Glycogenin, isoform B (Glycogenin), Drosophila melanogaster [Q9W2J6]

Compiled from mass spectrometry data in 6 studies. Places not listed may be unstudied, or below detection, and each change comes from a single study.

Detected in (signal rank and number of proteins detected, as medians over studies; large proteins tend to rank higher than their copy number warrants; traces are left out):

• female reproductive tract; no. 56 of 1700 (1 study)
• whole body; no. 410 of 3100 (1 study)
• head; no. 880 of 5300 (1 study)
• midgut; no. 1000 of 2400 (1 study)
• S2R+ cells; no. 2200 of 4200 (1 study)

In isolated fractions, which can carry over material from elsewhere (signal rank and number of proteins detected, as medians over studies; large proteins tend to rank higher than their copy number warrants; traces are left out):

• L2-4 cells, cytoplasm; no. 610 of 3300 (1 study)
• L2-4 cells, chromatin; no. 830 of 3400 (1 study)